Title: Anionic metabolites of the mouse placenta at embryonic day 10.5, negative-ion HILIC LC-MS

Placentas were collected at embryonic day 10.5 from wild-type dams with normal blood glucose. Each dam had been fasted overnight and then infused with 13C-labelled glucose for three hours under anaesthesia. The placenta combines maternal and fetal tissue and blood. Extracts were analysed by HILIC chromatography with negative-ion mass spectrometry.

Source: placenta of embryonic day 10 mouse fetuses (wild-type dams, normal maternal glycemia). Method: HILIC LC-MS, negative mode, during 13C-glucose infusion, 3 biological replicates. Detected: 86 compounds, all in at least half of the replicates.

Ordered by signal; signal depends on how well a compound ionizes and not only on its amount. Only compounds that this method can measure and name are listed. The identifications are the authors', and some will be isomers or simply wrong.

- Taurine
- Lactic acid
- Glutamic acid
- Malic acid
- Phosphoethanolamine
- Aspartic acid
- Glutathione disulfide
- Citric acid or Isocitric acid
- Glutamine
- AMP
- Oleic acid
- 2-Hydroxyglutaric acid
- Phosphate
- UDP-N-acetylglucosamine
- Succinic acid
- Fumaric acid
- ADP
- Quinolinic acid
- Phosphocreatine
- Glycerol 3-phosphate
- Uric acid
- Histidine
- Ascorbic acid
- Tyrosine
- ATP
- 2-Oxoglutaric acid
- UMP
- Lauric acid
- Inosine
- Glutathione
- cis-Aconitic acid
- Tryptophan
- UDP
- N-Acetylglutamic acid
- GMP
- Orotic acid
- Fructose 1-phosphate
- Sorbitol
- Phosphoglyceric acid
- Carbamoylaspartic acid
- CDP-ethanolamine
- Arachidic acid
- UTP
- Pentose phosphate
- Dihydroxyacetone phosphate
- CMP
- Hypotaurine
- IMP
- Sedoheptulose 7-phosphate
- dTMP
- GDP
- Xylulose
- Guanosine
- N-Acetylglucosamine phosphate
- Pyruvic acid
- Cytidine
- S-Adenosylhomocysteine
- Glucose
- Argininosuccinic acid
- CDP
- Fructose 1,6-bisphosphate
- Phosphoenolpyruvic acid
- Dihydroorotic acid
- Fructose
- S-(2-Succinyl)cysteine
- NADH
- CTP
- UDP-glucuronic acid
- dAMP
- FGAR
- GTP
- CAIR
- dTTP
- Adenylosuccinic acid
- CoA
- 6-Phosphogluconic acid
- NADPH
- S-(1,2-Dicarboxyethyl)glutathione
- Cystine
- dCTP
- dATP
- Phosphoribosylamine
- Phosphoserine
- XMP
- Saccharopine
- Acetyl-CoA

Taurine and lactate lead the list, followed by glutamate and malate. Citrate, succinate and fumarate are also prominent, which points to active glycolysis and mitochondrial metabolism in the placenta. Some of these metabolites may come from maternal blood retained in the tissue.